# SHexCer 18:1;O2/25:0

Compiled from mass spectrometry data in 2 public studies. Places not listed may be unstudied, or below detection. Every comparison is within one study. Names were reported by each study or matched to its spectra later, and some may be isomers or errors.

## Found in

- superior frontal white matter (Homo sapiens) | 1 study
- superior parietal grey matter (Homo sapiens) | 1 study
- superior parietal white matter (Homo sapiens) | 1 study
- hippocampus (Homo sapiens) | 1 study